**Effect of deleting the Pho81 SPX domain on GFP-Atg11 partners in phosphate-starved Saccharomyces cerevisiae**

GFP-Atg11 was pulled down from phosphate-starved yeast lacking chromosomal PHO81 and carrying either wild-type Pho81 or a Pho81 lacking its SPX domain on a plasmid. The SPX domain binds inositol pyrophosphates, whose levels reflect cellular phosphate status. The comparison asks how the domain affects which proteins associate with Atg11.

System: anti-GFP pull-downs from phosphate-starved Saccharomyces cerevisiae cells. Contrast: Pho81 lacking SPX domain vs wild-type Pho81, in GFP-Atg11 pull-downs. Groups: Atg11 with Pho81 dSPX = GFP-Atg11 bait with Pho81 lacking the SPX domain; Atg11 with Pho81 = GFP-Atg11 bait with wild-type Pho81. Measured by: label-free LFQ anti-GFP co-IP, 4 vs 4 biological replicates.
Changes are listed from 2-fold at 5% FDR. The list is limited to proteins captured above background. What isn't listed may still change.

Of 697 proteins compared, 1 was higher and 10 lower in “Atg11 with Pho81 dSPX” than in “Atg11 with Pho81”.

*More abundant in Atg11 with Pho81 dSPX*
- ATG17 – Autophagy-related protein 17 [Q06410]; 2.9x, 4/4 agree

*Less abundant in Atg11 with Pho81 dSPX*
- TY2A-C – Transposon Ty2-C Gag polyprotein [P25383]; 4.2x, 3/3 agree
- APE1 – Vacuolar aminopeptidase 1 [P14904]; 4.2x, 4/4 agree
- TY1A-GR1/TY1A-ML2/TY1A-LR3/… – Transposon Ty1-GR1 Gag polyprotein [Q12085]; 4x, 4/4 agree
- TY2B-C – Transposon Ty2-C Gag-Pol polyprotein [P25384]; 3.9x, 4/4 agree
- TY1A-JR2 – Transposon Ty1-JR2 Gag polyprotein [P47099]; 3.7x, 4/4 agree
- TY1B-PR1 – Transposon Ty1-PR1 Gag-Pol polyprotein [P0C2I9]; 3.5x, 4/4 agree
- TY1B-PR2/TY1B-DR5 – Transposon Ty1-PR2 Gag-Pol polyprotein [P0C2J0]; 3.4x, 4/4 agree
- TRS85 – Trafficking protein particle complex III-specific subunit 85 [P46944]; 2.5x, 4/4 agree
- TY1B-ML2/TY1B-A – Transposon Ty1-ML2 Gag-Pol polyprotein [Q03434]; 2.2x, 4/4 agree
- ATG19 – Autophagy-related protein 19 [P35193]; 2.1x, 4/4 agree

Most proteins less abundant with SPX-less Pho81 are selective-autophagy cargo or its receptor: Ape1, its receptor Atg19, and Ty1 and Ty2 retrotransposon Gag and Gag-Pol proteins, each about 2- to 4-fold lower; the TRAPPIII subunit Trs85 is also lower. The Atg1 complex subunit Atg17 goes the other way and is about 3-fold higher. The Atg11 bait was recovered at similar levels in both strains.